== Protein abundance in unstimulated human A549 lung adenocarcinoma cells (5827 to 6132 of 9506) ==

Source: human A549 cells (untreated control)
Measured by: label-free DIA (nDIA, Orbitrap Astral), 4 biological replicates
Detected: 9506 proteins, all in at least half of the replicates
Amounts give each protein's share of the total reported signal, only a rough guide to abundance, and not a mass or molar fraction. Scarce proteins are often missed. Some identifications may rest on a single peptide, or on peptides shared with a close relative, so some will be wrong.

Schlafen family member 5 (SLFN5): 11 ppm; Target of rapamycin complex 2 subunit MAPKAP1 (MAPKAP1): 11 ppm; Zinc finger protein 813 (ZNF813): 11 ppm; ATP-dependent DNA helicase Q5 (RECQL5): 11 ppm; Dual specificity protein kinase CLK3 (CLK3): 11 ppm; Mitogen-activated protein kinase 9 (MAPK9): 11 ppm; Protein FRA10AC1 (FRA10AC1): 11 ppm; Sarcolemmal membrane-associated protein (SLMAP): 11 ppm; Serine/threonine-protein kinase/endoribonuclease IRE1 (ERN1): 11 ppm; Alpha-(1,6)-fucosyltransferase (FUT8): 11 ppm; Metaxin-3 (MTX3): 11 ppm; Chloride intracellular channel protein 5 (CLIC5): 11 ppm; Protein ARK2N (ARK2N): 11 ppm.
Junctional adhesion molecule C (JAM3): 11 ppm; Tumor necrosis factor receptor superfamily member 10B (TNFRSF10B): 11 ppm; Transcription initiation factor TFIID subunit 1 (TAF1): 11 ppm; Checkpoint protein HUS1 (HUS1): 11 ppm; Caskin-2 (CASKIN2): 11 ppm; Ubiquinone biosynthesis O-methyltransferase, mitochondrial (COQ3): 11 ppm; E3 ubiquitin-protein ligase SH3RF1 (SH3RF1): 11 ppm; Sialin (SLC17A5): 11 ppm; Fas apoptotic inhibitory molecule 1 (FAIM): 11 ppm; Transient receptor potential cation channel subfamily M member 4 (TRPM4): 11 ppm; ETS-related transcription factor Elf-1 (ELF1): 11 ppm; Insulin receptor substrate 2 (IRS2): 11 ppm; Neuropilin-2 (NRP2): 11 ppm.
KH domain-containing, RNA-binding, signal transduction-associated protein 3 (KHDRBS3): 11 ppm; tRNA (carboxymethyluridine(34)-5-O)-methyltransferase ALKBH8 (ALKBH8): 11 ppm; Transcription factor RFX3 (RFX3): 11 ppm; Polycystin-2 (PKD2): 11 ppm; Zinc finger protein 706 (ZNF706): 11 ppm; CTD nuclear envelope phosphatase 1 (CTDNEP1): 11 ppm; Zinc finger protein 292 (ZNF292): 11 ppm; Protein lin-54 homolog (LIN54): 11 ppm; Glucocorticoid-induced transcript 1 protein (GLCCI1): 11 ppm; Myosin-binding protein C, fast-type (MYBPC2): 11 ppm, seen in 3 of 4; Ubiquitin-conjugating enzyme E2 B (UBE2B): 11 ppm; Peptidyl-prolyl cis-trans isomerase FKBP14 (FKBP14): 11 ppm; RNA-binding protein 45 (RBM45): 11 ppm.
Transcription termination factor 2 (TTF2): 11 ppm; Interferon-related developmental regulator 2 (IFRD2): 11 ppm; Guanine nucleotide-binding protein subunit beta-like protein 1 (GNB1L): 11 ppm; E3 SUMO-protein ligase PIAS2 (PIAS2): 11 ppm; Mitochondrial ubiquitin ligase activator of NFKB 1 (MUL1): 11 ppm; Leucine-rich repeat-containing protein 1 (LRRC1): 11 ppm; Mitochondrial fission regulator 1 (MTFR1): 11 ppm; Phospholipase D1 (PLD1): 11 ppm; WD repeat and FYVE domain-containing protein 3 (WDFY3): 11 ppm; Terminal uridylyltransferase 4 (TUT4): 11 ppm; Transcription initiation factor TFIID subunit 7 (TAF7): 11 ppm; Iron-sulfur cluster co-chaperone protein HscB (HSCB): 11 ppm; E3 ubiquitin-protein ligase RNF149 (RNF149): 11 ppm.
Dolichol kinase (DOLK): 11 ppm; Centromere protein H (CENPH): 11 ppm; Intraflagellar transport protein 56 (IFT56): 11 ppm; SH3 domain-binding glutamic acid-rich-like protein 2 (SH3BGRL2): 11 ppm; E3 ubiquitin-protein transferase RMND5A (RMND5A): 11 ppm; Zinc finger protein 668 (ZNF668): 11 ppm; Oncostatin-M-specific receptor subunit beta (OSMR): 11 ppm; Glycosyltransferase 8 domain-containing protein 1 (GLT8D1): 11 ppm; Inositol polyphosphate-5-phosphatase A (INPP5A): 11 ppm; Tubulin polymerization-promoting protein family member 3 (TPPP3): 11 ppm; Transcription initiation factor TFIID subunit 5 (TAF5): 11 ppm; Atrophin-1 (ATN1): 11 ppm; YEATS domain-containing protein 2 (YEATS2): 11 ppm.
Protein TANC2 (TANC2): 11 ppm; Dolichyl-diphosphooligosaccharide--protein glycosyltransferase subunit TUSC3 (TUSC3): 11 ppm; Adenylyltransferase and sulfurtransferase MOCS3 (MOCS3): 11 ppm; Acylphosphatase-2 (ACYP2): 11 ppm; NAD-dependent protein deacetylase sirtuin-2 (SIRT2): 11 ppm; Golgi reassembly-stacking protein 1 (GORASP1): 11 ppm; Glycine amidinotransferase, mitochondrial (GATM): 11 ppm; Protein kish-B (TMEM167B): 11 ppm; Citramalyl-CoA lyase, mitochondrial (CLYBL): 11 ppm; Mediator of RNA polymerase II transcription subunit 22 (MED22): 11 ppm; NF-kappa-B inhibitor alpha (NFKBIA): 11 ppm; Calcium/calmodulin-dependent protein kinase kinase 1 (CAMKK1): 11 ppm; DCN1-like protein 4 (DCUN1D4): 11 ppm.
BRCA2-interacting transcriptional repressor EMSY (EMSY): 11 ppm; Periplakin (PPL): 11 ppm; rRNA N(6)-adenosine-methyltransferase ZCCHC4 (ZCCHC4): 11 ppm; Phosphatidylinositol-3,5-bisphosphate 3-phosphatase MTMR14 (MTMR14): 11 ppm; Ribosomal protein S6 kinase beta-2 (RPS6KB2): 11 ppm; Exostosin-2 (EXT2): 11 ppm; Polyprenol dehydrogenase (DHRSX): 11 ppm; UDP-glucuronic acid decarboxylase 1 (UXS1): 11 ppm; TBC1 domain family member 10A (TBC1D10A): 11 ppm; Mitochondrial tRNA-specific 2-thiouridylase 1 (TRMU): 11 ppm; Phosphatidylinositol 3-kinase regulatory subunit beta (PIK3R2): 11 ppm; Biogenesis of lysosome-related organelles complex 1 subunit 3 (BLOC1S3): 11 ppm; SLIT-ROBO Rho GTPase-activating protein 1 (SRGAP1): 11 ppm.
Solute carrier family 66 member 3 (SLC66A3): 11 ppm; Protein zer-1 homolog (ZER1): 11 ppm; tRNA-dihydrouridine(16/17) synthase [NAD(P)(+)]-like (DUS1L): 11 ppm; Uncharacterized protein C14orf119 (C14orf119): 11 ppm; Adhesion G-protein coupled receptor G1 (ADGRG1): 11 ppm; G2 and S phase-expressed protein 1 (GTSE1): 11 ppm; DIS3-like exonuclease 1 (DIS3L): 11 ppm; Sideroflexin-4 (SFXN4): 11 ppm; TBC1 domain family member 22B (TBC1D22B): 11 ppm; Centromere protein X (CENPX): 11 ppm; Protein eva-1 homolog A (EVA1A): 11 ppm; Mesoderm-specific transcript homolog protein (MEST): 11 ppm; Zinc finger protein 318 (ZNF318): 11 ppm.
Sodium/potassium-transporting ATPase subunit gamma (FXYD2): 11 ppm; Oxysterol-binding protein-related protein 1 (OSBPL1A): 11 ppm; ETS-related transcription factor Elf-3 (ELF3): 11 ppm; Sorting nexin-33 (SNX33): 11 ppm; Alanine aminotransferase 2 (GPT2): 11 ppm; Target of rapamycin complex subunit LST8 (MLST8): 11 ppm; Histone acetyltransferase p300 (EP300): 11 ppm; Peroxisomal ATPase PEX6 (PEX6): 11 ppm; Mucin-13 (MUC13): 11 ppm; Cerebral cavernous malformations 2 protein (CCM2): 11 ppm; Mid1-interacting protein 1 (MID1IP1): 11 ppm; Solute carrier family 35 member E1 (SLC35E1): 11 ppm; Vacuolar protein sorting-associated protein 41 homolog (VPS41): 11 ppm.
Tripartite motif-containing protein 72 (TRIM72): 11 ppm; Forkhead box protein P1 (FOXP1): 11 ppm; Metalloproteinase inhibitor 2 (TIMP2): 11 ppm; Coiled-coil-helix-coiled-coil-helix domain-containing protein 5 (CHCHD5): 11 ppm; Interferon-stimulated 20 kDa exonuclease-like 2 (ISG20L2): 11 ppm; Nuclear receptor-binding factor 2 (NRBF2): 11 ppm; Spatacsin (SPG11): 11 ppm; FAST kinase domain-containing protein 1, mitochondrial (FASTKD1): 11 ppm; Torsin-3A (TOR3A): 11 ppm; Tsukushi (TSKU): 11 ppm; Glucoside xylosyltransferase 1 (GXYLT1): 11 ppm; BEN domain-containing protein 3 (BEND3): 11 ppm; Poly(A) polymerase gamma (PAPOLG): 11 ppm.
Secretory carrier-associated membrane protein 4 (SCAMP4): 11 ppm; G patch domain-containing protein 1 (GPATCH1): 11 ppm; Serine/threonine-protein kinase LATS1 (LATS1): 11 ppm; Copine-8 (CPNE8): 11 ppm; Triacylglycerol hydrolase DDHD2 (DDHD2): 11 ppm; ATP-dependent DNA helicase Q4 (RECQL4): 11 ppm; Protein Mis18-alpha (MIS18A): 11 ppm; Zinc finger and BTB domain-containing protein 11 (ZBTB11): 11 ppm; Kinesin-like protein KIF20B (KIF20B): 11 ppm; Ran guanine nucleotide release factor (RANGRF): 11 ppm; Lactosylceramide 4-alpha-galactosyltransferase (A4GALT): 11 ppm; Chondroitin sulfate synthase 2 (CHPF): 11 ppm; SH3 domain-containing protein 19 (SH3D19): 11 ppm.
Frizzled-7 (FZD7): 11 ppm; POTE ankyrin domain family member I (POTEI): 11 ppm; Tubulin alpha-8 chain (TUBA8): 11 ppm; Seizure 6-like protein 2 (SEZ6L2): 11 ppm; EEF1A lysine methyltransferase 2 (EEF1AKMT2): 11 ppm; CKLF-like MARVEL transmembrane domain-containing protein 7 (CMTM7): 11 ppm; TSC22 domain family protein 4 (TSC22D4): 11 ppm; Bis(monoacylglycero)phosphate synthase CLN5 (CLN5): 11 ppm; DNA-directed RNA polymerases I, II, and III subunit RPABC2 (POLR2F): 11 ppm; Sortilin-related receptor (SORL1): 11 ppm; Kelch-like protein 9 (KLHL9): 11 ppm; Biorientation of chromosomes in cell division protein 1 (BOD1): 11 ppm; H(+)/Cl(-) exchange transporter 3 (CLCN3): 11 ppm.
Intraflagellar transport protein 20 homolog (IFT20): 11 ppm; Membrane-bound glycerophospholipid O-acyltransferase 2 (MBOAT2): 11 ppm; EEF1A lysine methyltransferase 4 (EEF1AKMT4): 11 ppm; LIM domain-containing protein 2 (LIMD2): 11 ppm; DNA excision repair protein ERCC-6 (ERCC6): 11 ppm; DENN domain-containing protein 1A (DENND1A): 11 ppm; Telomerase protein component 1 (TEP1): 11 ppm; Protein kintoun (DNAAF2): 11 ppm; Small integral membrane protein 12 (SMIM12): 11 ppm; tRNA (cytosine(72)-C(5))-methyltransferase NSUN6 (NSUN6): 11 ppm; HAUS augmin-like complex subunit 2 (HAUS2): 11 ppm; Transcription factor E3 (TFE3): 11 ppm; Plasmanylethanolamine desaturase 1 (PEDS1): 11 ppm.
Trimethyllysine dioxygenase, mitochondrial (TMLHE): 11 ppm; Tight junction-associated protein 1 (TJAP1): 11 ppm; Centrosome-associated protein ALMS1 (ALMS1): 11 ppm; Large ribosomal subunit protein bL32m (MRPL32): 11 ppm; Tetraspanin-9 (TSPAN9): 10 ppm; Ferric-chelate reductase 1 (FRRS1): 10 ppm; Pericentrin (PCNT): 10 ppm; Protein GPR108 (GPR108): 10 ppm; Transmembrane protein 128 (TMEM128): 10 ppm; MOB kinase activator 3A (MOB3A): 10 ppm; Acyl-CoA-binding domain-containing protein 4 (ACBD4): 10 ppm; Vesicle-associated membrane protein 2 (VAMP2): 10 ppm; Holliday junction recognition protein (HJURP): 10 ppm.
Cilia- and flagella-associated protein 46 (CFAP46): 10 ppm; Cip1-interacting zinc finger protein (CIZ1): 10 ppm; Sister chromatid cohesion protein DCC1 (DSCC1): 10 ppm; Reactive oxygen species modulator 1 (ROMO1): 10 ppm; Intraflagellar transport protein 122 homolog (IFT122): 10 ppm; E3 ubiquitin-protein ligase MIB1 (MIB1): 10 ppm; Cellular retinoic acid-binding protein 2 (CRABP2): 10 ppm; E3 SUMO-protein ligase ZBED1 (ZBED1): 10 ppm; Histone deacetylase 4 (HDAC4): 10 ppm; Mitochondrial protein C2orf69 (C2orf69): 10 ppm; Four and a half LIM domains protein 3 (FHL3): 10 ppm; Protein TASOR 2 (TASOR2): 10 ppm; Choline kinase alpha (CHKA): 10 ppm.
Centrosomal protein of 192 kDa (CEP192): 10 ppm; DmX-like protein 2 (DMXL2): 10 ppm; Pleckstrin homology-like domain family B member 1 (PHLDB1): 10 ppm; 52 kDa repressor of the inhibitor of the protein kinase (THAP12): 10 ppm; Ankyrin repeat domain-containing protein SOWAHC (SOWAHC): 10 ppm; Pseudouridylate synthase RPUSD2 (RPUSD2): 10 ppm; Leukocyte receptor cluster member 1 (LENG1): 10 ppm; Carboxy-terminal domain RNA polymerase II polypeptide A small phosphatase 1 (CTDSP1): 10 ppm; Vacuolar ATPase assembly protein VMA12 (VMA12): 10 ppm; Protein FAM241B (FAM241B): 10 ppm; UPF0449 protein C19orf25 (C19orf25): 10 ppm; Immunoglobulin superfamily member 8 (IGSF8): 10 ppm; Deoxynucleotidyltransferase terminal-interacting protein 1 (DNTTIP1): 10 ppm.
Lysosomal cobalamin transporter ABCD4 (ABCD4): 10 ppm; Uncharacterized protein KIAA1671 (KIAA1671): 10 ppm; DENN domain-containing protein 5B (DENND5B): 10 ppm; Tetratricopeptide repeat protein 17 (TTC17): 10 ppm; Cadherin-4 (CDH4): 10 ppm; Pantothenate kinase 3 (PANK3): 10 ppm; Homer protein homolog 1 (HOMER1): 10 ppm; Ubiquitin-like protein 7 (UBL7): 10 ppm; Transcription initiation factor TFIID subunit 1-like (TAF1L): 10 ppm; Transcription factor Sp9 (SP9): 10 ppm; Hsp90 co-chaperone Cdc37-like 1 (CDC37L1): 10 ppm; DNA-directed RNA polymerase I subunit RPA12 (POLR1H): 10 ppm; Integrator complex subunit 15 (INTS15): 10 ppm.
HAUS augmin-like complex subunit 3 (HAUS3): 10 ppm; Bromodomain-containing protein 9 (BRD9): 10 ppm; Actin-related protein 8 (ACTR8): 10 ppm; Phospholipid phosphatase 3 (PLPP3): 10 ppm; Coiled-coil domain-containing protein 174 (CCDC174): 10 ppm; Rap guanine nucleotide exchange factor 1 (RAPGEF1): 10 ppm; Signal-induced proliferation-associated 1-like protein 1 (SIPA1L1): 10 ppm; Centriole and centriolar satellite protein OFD1 (OFD1): 10 ppm; Tripartite motif-containing protein 5 (TRIM5): 10 ppm; Thiamine-triphosphatase (THTPA): 10 ppm; DNA-directed RNA polymerase III subunit RPC7 (POLR3G): 10 ppm; Beta-1,4-glucuronyltransferase 1 (B4GAT1): 10 ppm; Rabenosyn-5 (RBSN): 10 ppm.
TP53-regulated inhibitor of apoptosis 1 (TRIAP1): 10 ppm; Schlafen family member 11 (SLFN11): 10 ppm; Acyl-coenzyme A thioesterase MBLAC2 (MBLAC2): 10 ppm; Laminin subunit alpha-1 (LAMA1): 10 ppm, seen in 3 of 4; Lysophosphatidic acid phosphatase type 6 (ACP6): 10 ppm; Lambda-crystallin homolog (CRYL1): 10 ppm; Obscurin-like protein 1 (OBSL1): 10 ppm; Tyrosine-protein kinase JAK2 (JAK2): 10 ppm; Beclin-1 (BECN1): 10 ppm; Zinc finger protein 518B (ZNF518B): 10 ppm, seen in 3 of 4; Probable E3 ubiquitin-protein ligase DTX2 (DTX2): 10 ppm; F-box/LRR-repeat protein 6 (FBXL6): 10 ppm; Calcium/calmodulin-dependent protein kinase kinase 2 (CAMKK2): 10 ppm.
UPF0538 protein C2orf76 (C2orf76): 10 ppm; Plasma membrane ascorbate-dependent reductase CYBRD1 (CYBRD1): 10 ppm; WD repeat-containing protein 5B (WDR5B): 10 ppm; Protein C19orf12 (C19orf12): 10 ppm; BTB/POZ domain-containing protein KCTD9 (KCTD9): 10 ppm; Cytoplasmic polyadenylation element-binding protein 2 (CPEB2): 10 ppm; Ribosome assembly protein METTL17, mitochondrial (METTL17): 10 ppm; Polypeptide N-acetylgalactosaminyltransferase 10 (GALNT10): 10 ppm; Tubulin epsilon and delta complex protein 1 (TEDC1): 10 ppm; Mediator of RNA polymerase II transcription subunit 6 (MED6): 10 ppm; Ras-related protein Rab-3B (RAB3B): 10 ppm; 1-phosphatidylinositol 4,5-bisphosphate phosphodiesterase gamma-2 (PLCG2): 10 ppm; Methionine synthase reductase (MTRR): 10 ppm.
Probable proline--tRNA ligase, mitochondrial (PARS2): 10 ppm; Abnormal spindle-like microcephaly-associated protein (ASPM): 10 ppm; Complement decay-accelerating factor (CD55): 10 ppm; PHD finger protein 21A (PHF21A): 10 ppm; KN motif and ankyrin repeat domain-containing protein 1 (KANK1): 10 ppm; Transmembrane protein 223 (TMEM223): 10 ppm; Transcription factor AP-2-alpha (TFAP2A): 10 ppm; Elongator complex protein 5 (ELP5): 10 ppm; Sodium-dependent phosphate transporter 1 (SLC20A1): 10 ppm; Mitochondrial import inner membrane translocase subunit Tim10 B (TIMM10B): 10 ppm; Tetratricopeptide repeat protein 7A (TTC7A): 10 ppm; Cyclin-C (CCNC): 10 ppm; Kelch repeat and BTB domain-containing protein 2 (KBTBD2): 10 ppm.
TBC1 domain family member 2B (TBC1D2B): 10 ppm; Endonuclease 8-like 2 (NEIL2): 10 ppm; Tetratricopeptide repeat protein 13 (TTC13): 10 ppm; Nostrin (NOSTRIN): 10 ppm; CUB domain-containing protein 1 (CDCP1): 10 ppm; Cathepsin S (CTSS): 10 ppm; DNA repair and recombination protein RAD54B (RAD54B): 10 ppm; Probable RNA/DNA demethylase ALKBH6 (ALKBH6): 10 ppm; Arf-GAP with SH3 domain, ANK repeat and PH domain-containing protein 2 (ASAP2): 9.9 ppm; RNA ligase 1 (RLIG1): 9.9 ppm; Probable ATP-dependent RNA helicase DDX59 (DDX59): 9.9 ppm; NEDD4-like E3 ubiquitin-protein ligase WWP2 (WWP2): 9.9 ppm; ER degradation-enhancing alpha-mannosidase-like protein 3 (EDEM3): 9.9 ppm.
Phosphatidylinositol-3-phosphate phosphatase MTMR7 (MTMR7): 9.9 ppm; Myotubularin-related protein 5 (SBF1): 9.9 ppm; Intraflagellar transport protein 88 homolog (IFT88): 9.9 ppm; Carbonic anhydrase-related protein (CA8): 9.9 ppm; D-glucuronyl C5-epimerase (GLCE): 9.9 ppm; Mediator of RNA polymerase II transcription subunit 9 (MED9): 9.9 ppm; Lysine-specific demethylase 5D (KDM5D): 9.9 ppm; General transcription factor IIH subunit 1 (GTF2H1): 9.9 ppm; Actin-related protein 6 (ACTR6): 9.9 ppm; Inactive rhomboid protein 1 (RHBDF1): 9.9 ppm; Molybdate-anion transporter (MFSD5): 9.9 ppm; Peroxisomal membrane protein 4 (PXMP4): 9.9 ppm; Dedicator of cytokinesis protein 11 (DOCK11): 9.9 ppm.
Microtubule-associated serine/threonine-protein kinase 4 (MAST4): 9.9 ppm, seen in 3 of 4; Vacuolar protein sorting-associated protein 37C (VPS37C): 9.9 ppm; Tetratricopeptide repeat protein 28 (TTC28): 9.9 ppm; RNA-binding protein with multiple splicing 2 (RBPMS2): 9.8 ppm; Zinc finger protein 24 (ZNF24): 9.8 ppm; Coiled-coil domain-containing protein 91 (CCDC91): 9.8 ppm; FAD-linked sulfhydryl oxidase ALR (GFER): 9.8 ppm.